Leap2 Liver-expressed antimicrobial peptide 2, Mus musculus

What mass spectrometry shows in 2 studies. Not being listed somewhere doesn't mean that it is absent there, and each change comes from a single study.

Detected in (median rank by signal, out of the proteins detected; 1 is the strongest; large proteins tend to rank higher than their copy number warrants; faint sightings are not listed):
- urine; no. 1300 of 2000 (1 study)

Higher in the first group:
- HFpEF model (high-fat diet plus angiotensin II, vehicle) vs sham control on chow, in blood plasma of aged female C57BL/6J mice: quantified only in HFpEF vehicle (n=6)
- proximal tubule megalin deletion vs Cre-negative control, before cardiac arrest and CPR, in 24 h urine collections from adult LRP2(fl/fl);apoE-Cre mice: 8.3x (n=2)